**Mrtfb – Myocardin-related transcription factor B, Mus musculus**

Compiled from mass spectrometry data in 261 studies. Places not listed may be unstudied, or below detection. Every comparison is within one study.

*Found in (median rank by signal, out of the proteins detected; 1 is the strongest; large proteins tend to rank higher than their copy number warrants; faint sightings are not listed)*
CLU177 cells — #270 of 4100 (1 study)
hepatoma cells — #410 of 8600 (1 study)
ovary — #480 of 7900 (1 study)
primary neurons — #1400 of 9200 (1 study)
prefrontal cortex — #1300 of 6200 (3 studies, 1200 to 1400)
striatum — #1500 of 5700 (7 studies, 1200 to 2600)
frontal cortex — #1500 of 5400 (2 studies, 1100 to 2000)
podocytes — #1900 of 7400 (1 study)
small intestine — #1600 of 5200 (1 study)
corpus callosum — #1800 of 5100 (2 studies, 1100 to 2500)
oocytes — #1700 of 4700 (2 studies, 710 to 2700)
bEnd.3 cells — #1900 of 5300 (2 studies, 1700 to 2100)
olfactory bulb — #1900 of 5200 (2 studies, 1400 to 2400)
mIMCD3 cells — #1900 of 5400 (1 study)
large intestine — #2300 of 7300 (1 study)
dentate gyrus — #1700 of 3800 (2 studies, 1500 to 1900)
brain — #2200 of 5800 (32 studies, middle half 1800 to 2800)
cerebral cortex — #2300 of 6500 (10 studies, middle half 1800 to 2500)
E0771 cells — #2300 of 6000 (1 study)
spermatogonia — #2500 of 7300 (1 study)
cancer-associated fibroblasts — #2200 of 5500 (1 study)
colon epithelial cells — #2500 of 6800 (3 studies, 2500 to 3000)
Hepa 1-6 cells — #2700 of 7800 (1 study)
brain endothelial cells — #2300 of 5500 (3 studies, 1200 to 3100)
subcutaneous adipose tissue — #3000 of 8700 (1 study)
visceral adipose tissue — #3000 of 8700 (1 study)
hepatocytes — #2800 of 7600 (3 studies, 1700 to 4600)
thalamus — #3000 of 8800 (1 study)
midbrain — #2300 of 5100 (1 study)
pancreatic islets — #3000 of 8400 (3 studies, 2100 to 3500)
hippocampal neurons — #2800 of 7300 (2 studies, 2800 to 2900)
gonadal white adipocytes — #2900 of 7600 (1 study)
hippocampus — #2400 of 5200 (25 studies, middle half 1800 to 3000)
NIH-3T3 cells — #2700 of 6200 (4 studies, 1700 to 3300)
kidney — #2900 of 7000 (4 studies, 1900 to 5700)
spermatocytes — #2900 of 7000 (1 study)
cerebellum — #2900 of 6800 (2 studies, 2600 to 3300)
intestinal crypts — #2300 of 4100 (1 study)
GT1-7 cells — #2200 of 3700 (1 study)
LM3 cells — #2700 of 5800 (1 study)
soleus muscle — #2500 of 4800 (1 study)
spinal cord neural stem cells — #2700 of 5400 (1 study)
forebrain excitatory neurons — #2500 of 4700 (1 study)
anterior presomitic mesoderm — #3200 of 7500 (1 study)
posterior presomitic mesoderm — #3200 of 7400 (1 study)
embryonic fibroblasts — #3100 of 6900 (10 studies, middle half 2700 to 3500)
lung — #3100 of 6600 (10 studies, middle half 2300 to 4400)
somites — #3300 of 7500 (1 study)
intestine — #3300 of 7600 (3 studies, 2300 to 5000)
dentate gyrus granule cell layer — #2300 of 3700 (1 study)
late 1-cell embryo — #2800 of 5200 (2 studies, 2500 to 3000)
cultured hippocampal neurons — #2600 of 4400 (1 study)
fibroblasts — #3500 of 7900 (1 study)
immortalized bone marrow-derived macrophages — #2700 of 4800 (4 studies, 2200 to 3500)
muscle stem cells — #3000 of 5900 (2 studies, 1800 to 4200)
late 2-cell embryo — #2900 of 5200 (2 studies, 2500 to 3200)
epididymal white adipose tissue — #3100 of 6100 (2 studies, 3100 to 3200)
gonadal adipose tissue — #3200 of 6400 (1 study)
spinal cord macrophages — #3700 of 8400 (1 study)
colon epithelium (Mus musculus with Citrobacter rodentium) — #3200 of 6300 (1 study)
MEF cells — #2900 of 5100 (1 study)
nucleus accumbens — #3000 of 5400 (1 study)
mast cells — #3300 of 6600 (1 study)
stomach — #3600 of 7700 (3 studies, 3200 to 5400)
cortex — #3000 of 5400 (2 studies, 2800 to 3300)
MH22a cells — #3300 of 6300 (1 study)
B cells — #3500 of 7200 (2 studies, 2500 to 4600)
Pfa1 cells — #2600 of 4100 (1 study)
hypothalamus — #3300 of 6300 (5 studies, 1700 to 3700)
liver — #3400 of 6400 (27 studies, middle half 2600 to 4300)
cardiac outflow tract — #3400 of 6200 (1 study)
bone marrow-derived macrophages — #3400 of 6300 (5 studies, 2300 to 4100)
BMA3.1A7 cells — #3200 of 5500 (1 study)
heart — #3500 of 6000 (2 studies, 2200 to 4700)
colon — #4200 of 8800 (3 studies, 3000 to 5000)
embryo head — #3800 of 7400 (1 study)
primary myoblasts — #3500 of 6000 (1 study)
tenocytes — #3500 of 6200 (1 study)
MII oocytes — #3300 of 5200 (2 studies, 3000 to 3500)
paw skin — #3700 of 6900 (2 studies, 3700 to 3800)
pancreatic cancer cells — #3800 of 7100 (1 study)
subcutaneous white adipose tissue — #3500 of 6100 (3 studies, 1400 to 3600)
mini-oocytes — #3600 of 6000 (1 study)
brown adipose tissue — #3600 of 6000 (4 studies, 2100 to 4100)
spinal cord — #3800 of 6900 (1 study)
B16 cells — #3500 of 5600 (1 study)
Hoxb8-derived macrophages — #3300 of 5100 (2 studies, 2900 to 3700)
intestinal organoids — #3400 of 5300 (2 studies, 2600 to 4200)
distal colon — #3600 of 6000 (1 study)
B16-F10 cells — #4000 of 7400 (1 study)
Th2 cells — #4000 of 7100 (1 study)
liver sinusoidal endothelial cells — #3800 of 6500 (1 study)
glomeruli — #4700 of 9700 (1 study)
proximal colon — #3700 of 5900 (1 study)
lung fibroblasts — #4100 of 7100 (1 study)
skin fibroblasts — #3600 of 5400 (1 study)
MutuDC cells — #3900 of 6400 (1 study)
forebrain — #4300 of 7600 (1 study)
cortical astrocytes — #4000 of 6500 (1 study)
glomerulus — #3900 of 6300 (3 studies, 2900 to 4300)
intestinal epithelial cells — #4300 of 7300 (1 study)
blood progenitor cells — #4600 of 8300 (1 study)
Neuro-2a cells — #4300 of 7200 (2 studies, 4300 to 4400)
kidney glomerulus — #4800 of 8800 (1 study)
N9 microglia — #4100 of 6300 (1 study)
spinal cord stem cell cultures — #4500 of 7700 (1 study)
CD8+ T cells — #4400 of 7100 (5 studies, 2300 to 5300)
spleen — #4500 of 7600 (4 studies, 4000 to 6000)
thymus — #4600 of 7900 (2 studies, 4500 to 4700)
ileum — #4100 of 6100 (1 study)
BV-2 cells — #4800 of 8100 (1 study)
skeletal muscle — #4600 of 7500 (2 studies, 3900 to 5300)
C2C12 cells — #4600 of 7200 (1 study)
IMG microglial cells — #4700 of 7700 (2 studies, 4400 to 5000)
cultured microglia — #4600 of 7000 (1 study)
CD4+ T cells — #4700 of 7400 (3 studies, 3900 to 4800)
RAW264.7 cells — #4300 of 6200 (1 study)
lymph node T cells — #4600 of 7000 (1 study)
pancreas — #4900 of 7900 (1 study)
activated B cells — #5000 of 7800 (2 studies, 4900 to 5100)
testis — #5200 of 8400 (3 studies, 4800 to 5800)

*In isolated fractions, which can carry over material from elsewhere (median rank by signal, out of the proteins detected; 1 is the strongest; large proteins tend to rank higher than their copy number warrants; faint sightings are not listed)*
cerebral cortex, synaptoneurosomes — #1500 of 8600 (1 study)
inferior colliculus, synaptosome-enriched P2 fraction — #1200 of 4700 (1 study)

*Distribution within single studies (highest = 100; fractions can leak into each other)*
kidney 100, liver 74, brain 34
cerebral cortex 100, hippocampus 82, cerebellum 28
brain 100, liver 53, kidney 44
brain 100, small intestine 93, lung 69, large intestine 66, down to bone marrow 28
fractions of neural stem cells: cytosol 100, whole 88, nucleus 29
frontal cortex 100, hippocampus 78, olfactory bulb 72, striatum 69, down to cerebellum 17

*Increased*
LPS and IL-4 (24 h) vs naive, in CD19+ B cells sorted from lymph nodes of adult C57BL/6 mice: 1.6-fold (n=3)
72 h vs 0 h, in mouse embryonic stem cell-derived gastruloids: quantified only in 72 h (n=3)
96 h vs 0 h, in mouse embryonic stem cell-derived gastruloids: 1.5-fold (n=3)
120 h vs 0 h, in mouse embryonic stem cell-derived gastruloids: quantified only in 120 h (n=3)
ethanol vs untreated, in wild-type cells, in mouse kidney medullary (KM) cells: 2.6-fold (n=3)
hepatocyte Tsc1 knockout with RagA GTP vs wild type, in livers of adult female mice after 24 h fasting: 1.5-fold (n=4)
hepatocyte-specific Atg7 knockout vs control, in cytoplasmic fraction of livers from 3-month-old C57BL/6 mice: 3.5-fold
hepatocyte Atg7 knockout with p62 S351A vs control, in cytoplasmic fraction of livers from 3-month-old C57BL/6 mice: 2.5-fold
hepatocyte Atg7 knockout with p62 T352A vs control, in cytoplasmic fraction of livers from 3-month-old C57BL/6 mice: 2.5-fold
high-fat diet vs normal chow diet, in liver of mice: 1.5-fold (n=8)
IL-4 vs untreated, in cultured primary mouse mast cells: 1.6-fold (n=4)
IgE and IL-4 vs untreated, in cultured primary mouse mast cells: 1.6-fold (n=4)
4F mini-oocytes (day 21) vs in vivo fully grown oocytes, in oocyte-like cells (mini-oocytes) induced in culture from mouse embryonic stem cells vs fully grown oocytes collected from ovaries of mice: 4.5-fold (n=3)
8F mini-oocytes (day 21) vs in vivo fully grown oocytes, in oocyte-like cells (mini-oocytes) induced in culture from mouse embryonic stem cells vs fully grown oocytes collected from ovaries of mice: 2.7-fold (n=3)
early pachytene vs zygotene spermatocytes, in sorted male germ cells from mouse testis: 1.9-fold (n=3)

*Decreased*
8-cell embryo vs 4-cell embryo, in mouse oocytes and preimplantation embryos: 1.5-fold (n=3)
TLR9 ligand added vs none, in wild-type B cells stimulated with anti-IgM and anti-CD40, in splenic CD23+ B cells from mice, purified and stimulated in vitro: 1.6-fold (n=4)
TLR9 ligand added vs none, in Rock1 knockout B cells stimulated with anti-IgM and anti-CD40, in splenic CD23+ B cells from mice, purified and stimulated in vitro: 1.5-fold (n=4)
methyl beta-cyclodextrin (6 h) vs vehicle, in membrane fraction of bone marrow cells from INR leukemic mice cultured ex vivo: 1.9-fold (n=3)
CD3/CD28 activation for 48 h vs non-stimulated, empty vector, in primary CD4+ T cells from mice transduced with an empty vector: 1.6-fold (n=4)
wild-type C. rodentium-attached cells (6 dpi) vs uninfected, in EpCAM+ colonic epithelial cells sorted from distal colon of C57BL/6 mice: 1.3-fold (n=3)
CRM12 C. rodentium-attached cells (6 dpi) vs uninfected, in EpCAM+ colonic epithelial cells sorted from distal colon of C57BL/6 mice: 1.3-fold (n=3)
CYLD-deficient vs wild-type, day 3 of reprogramming, in mouse embryonic fibroblasts and early iPSC colonies during reprogramming with Yamanaka factors: 2.6-fold (n=3)
CYLD-deficient vs wild-type, day 4 of reprogramming, in mouse embryonic fibroblasts and early iPSC colonies during reprogramming with Yamanaka factors: 3-fold (n=3)
4 weeks vs 1 week of age, in kidney of C57BL/6J mice: 2.4-fold (n=10)
p62 T352A knock-in vs p62 wild type, both with hepatocyte Atg7 knockout, in cytoplasmic fraction of livers from 3-month-old C57BL/6 mice: 2.1-fold
C26 tumour-bearing cachexia vs PBS control, both vehicle-treated, in liver of adult male CD2F1 mice: 1.8-fold (n=4)
osmotic stress (sucrose 450 mosm/L, 24 h) vs control medium, both mock transfected, in mouse embryonic fibroblast (MEF) cells: 1.6-fold (n=5)
osmotic stress (sucrose 450 mosm/L, 24 h) vs control medium, both Bpgm knockdown, in mouse embryonic fibroblast (MEF) cells: 1.9-fold (n=5)
24 h 2D culture of primary hepatocytes vs whole liver, in primary hepatocytes isolated from liver of adult male C57BL/6NTac mice and 2D-cultured vs liver of adult male C57BL/6NTac mice: 3.3-fold (n=8)
zygotene vs leptotene spermatocytes, in sorted male germ cells from mouse testis: 1.8-fold (n=3)
hypoxia vs normoxia, wild type, in murine T cells: 1.6-fold (n=4)

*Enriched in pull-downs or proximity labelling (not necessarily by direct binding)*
anti-MYT1L pull-down vs IgG control, in wild-type mice, in immunoprecipitates from brain hemispheres of newborn (P0) mice: 71-fold (n=3)
anti-MYT1L pull-down vs IgG control, in heterozygous Myt1l mutant mice, in immunoprecipitates from brain hemispheres of newborn (P0) mice: quantified only in HET MYT1L IP (n=3)
anti-MYT1L pull-down vs IgG control, in homozygous Myt1l mutant mice, in immunoprecipitates from brain hemispheres of newborn (P0) mice: quantified only in HOM MYT1L IP (n=3)
TH-Cre;Rosa26-TurboID biotinylated-protein pull-down vs wild-type without TurboID, in streptavidin pull-downs from brainstem of adult mice: quantified only in TurboID mice (n=3)

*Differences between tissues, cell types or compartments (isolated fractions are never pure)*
isolated brain endothelial cells vs full brain tissue, in Mus musculus: 1.9-fold higher (n=4)
cerebellum vs hippocampus, males, in Mus musculus synaptic membranes: 4.7-fold lower (n=4)
cerebellum vs frontal cortex, in Mus musculus: 5.8-fold lower (n=8)
kidney vs brain, in Mus musculus: 2.9-fold higher (n=2)
kidney vs brain, in Mus musculus: 2.3-fold lower (n=2)
Lgr5-high cells vs Lgr5-low cells, in Mus musculus: 2-fold higher (n=12)
liver vs brain, in Mus musculus: 2.2-fold higher (n=2)
liver vs brain, in Mus musculus: 1.9-fold lower (n=2)
lung vs liver, ZT7, in Mus musculus nuclear extract: 1.8-fold higher (n=3)
nucleus vs whole cell input, in mouse neural stem cells: 2.9-fold lower (n=4)
nucleus vs cytosol, in mouse neural stem cells: 3.3-fold lower (n=4)

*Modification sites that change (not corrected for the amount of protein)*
S209 phosphorylation (P59759): chronic insulin vs untreated, both insulin-stimulated, in mouse 3T3-L1 adipocytes differentiated in culture: 2.3-fold higher (n=4)
S209 phosphorylation (P59759): EPO vs untreated, wild-type JAK2, in mouse Ba/F3 pro-B cells expressing JAK2: 1.7-fold higher (n=4)
S209 phosphorylation (P59759): ruxolitinib and EPO vs EPO alone, wild-type JAK2, in mouse Ba/F3 pro-B cells expressing JAK2: 1.5-fold lower (n=4)
S209 phosphorylation (P59759): quizartinib (24 h) vs untreated, in mouse Ba/F3 cells expressing FLT3-ITD with the insertion in the juxtamembrane domain: 1.7-fold lower (n=4)
S209 phosphorylation (P59759): 4OHT induction of cRAF-ErT2 (2 h) vs non-induced, both with DMSO, in Erk1-knockout, Erk2-null mouse embryonic stem cells expressing analogue-sensitive Erk2 Q103A and inducible cRAF-ErT2: 2.1-fold higher (n=3)
S225 phosphorylation (P59759): ruxolitinib and EPO vs EPO alone, wild-type JAK2, in mouse Ba/F3 pro-B cells expressing JAK2: quantified only in WT EPO (n=4)
S225 phosphorylation (P59759): 4OHT induction of cRAF-ErT2 (2 h) vs non-induced, both with DMSO, in Erk1-knockout, Erk2-null mouse embryonic stem cells expressing analogue-sensitive Erk2 Q103A and inducible cRAF-ErT2: 2.9-fold higher (n=3)
S225 phosphorylation (P59759): 1-NM-PP1 vs DMSO pretreatment, both with 4OHT induction, in Erk1-knockout, Erk2-null mouse embryonic stem cells expressing analogue-sensitive Erk2 Q103A and inducible cRAF-ErT2: 2.2-fold lower (n=3)
S531 phosphorylation (P59759): HBSS starvation (1 h) vs fed DMEM, in ULK1-re-expressing cells, in ULK1/ULK2 double knockout mouse embryonic fibroblasts: 1.9-fold lower (n=5)
S535 and/or S537 phosphorylation (P59759): Ybx1 shRNA knockdown vs non-targeting shRNA, in mouse Ba/F3 pro-B cells expressing JAK2 V617F: 2-fold higher (n=4)
S537 phosphorylation (P59759): day 3 vs day 1 after plating, wild-type Erk1, in mouse NIH3T3 cell clones stably expressing human Erk1: 3.1-fold higher (n=3)
S537 phosphorylation (P59759): day 3 vs day 1 after plating, Erk1 R84H, in mouse NIH3T3 cell clones stably expressing human Erk1: 3.1-fold higher (n=3)
S66 phosphorylation (P59759): insulin (100 nM, 10 min) vs no insulin, in control cells, in mouse 3T3-L1 adipocytes differentiated in culture: 32-fold higher (n=6)
S66 phosphorylation (P59759): insulin (100 nM, 10 min) vs no insulin, in dexamethasone-treated cells, in mouse 3T3-L1 adipocytes differentiated in culture: quantified only in dex insulin (n=4)
S66 phosphorylation (P59759): insulin (100 nM, 10 min) vs no insulin, in TNF-treated cells, in mouse 3T3-L1 adipocytes differentiated in culture: 18-fold higher (n=4)
S66 phosphorylation (P59759): chronic insulin vs untreated, both insulin-stimulated, in mouse 3T3-L1 adipocytes differentiated in culture: 3.6-fold lower (n=4)
S66 phosphorylation (P59759): antimycin A vs untreated, both insulin-stimulated, in mouse 3T3-L1 adipocytes differentiated in culture: 1.6-fold lower (n=4)
S66 phosphorylation (P59759): EPO vs untreated, wild-type JAK2, in mouse Ba/F3 pro-B cells expressing JAK2: 4.2-fold higher (n=4)
S66 phosphorylation (P59759): ruxolitinib and EPO vs EPO alone, wild-type JAK2, in mouse Ba/F3 pro-B cells expressing JAK2: 11-fold lower (n=4)
S66 phosphorylation (P59759): Ybx1 shRNA knockdown vs non-targeting shRNA, in mouse Ba/F3 pro-B cells expressing JAK2 V617F: 2.2-fold lower (n=4)
S66 phosphorylation (P59759): quizartinib (24 h) vs untreated, in mouse Ba/F3 cells expressing FLT3-ITD with the insertion in the juxtamembrane domain: 4-fold lower (n=4)
S66 phosphorylation (P59759): HBSS starvation (1 h) vs fed DMEM, in ULK1-re-expressing cells, in ULK1/ULK2 double knockout mouse embryonic fibroblasts: 3.8-fold lower (n=5)
S66 phosphorylation (P59759): 72 h of epiblast-like cell induction vs untreated, in mouse embryonic stem cells (E14TG2a) differentiated towards epiblast-like cells: 6.2-fold lower (n=4)
S66 phosphorylation (P59759): long-acting glucagon analogue vs vehicle, wild type on high-fat diet, in liver of mice: 2.9-fold lower (n=4)
S66 phosphorylation (P59759): norepinephrine (30 min) vs untreated, in isolated pancreatic islets of mice: 1.4-fold lower (n=3)
S839 phosphorylation (P59759): chronic insulin vs untreated, both insulin-stimulated, in mouse 3T3-L1 adipocytes differentiated in culture: 1.7-fold higher (n=4)
S901 phosphorylation (P59759): human ULK1 re-expression vs vector control, both starved in HBSS, in ULK1/ULK2 double knockout mouse embryonic fibroblasts: 20-fold higher (n=5)
S913 phosphorylation (P59759): TrkC D240A;D242A knock-in vs wild type, in cortex of 4-6 week-old mice: 1.4-fold higher (n=4)
S913 phosphorylation (P59759): 4OHT induction of cRAF-ErT2 (2 h) vs non-induced, both with DMSO, in Erk1-knockout, Erk2-null mouse embryonic stem cells expressing analogue-sensitive Erk2 Q103A and inducible cRAF-ErT2: 2.5-fold higher (n=3)
S913 phosphorylation (P59759): 1-NM-PP1 vs DMSO pretreatment, both with 4OHT induction, in Erk1-knockout, Erk2-null mouse embryonic stem cells expressing analogue-sensitive Erk2 Q103A and inducible cRAF-ErT2: 2.1-fold lower (n=3)
S913 phosphorylation (P59759): day 3 vs day 1 after plating, wild-type Erk1, in mouse NIH3T3 cell clones stably expressing human Erk1: 2.8-fold lower (n=3)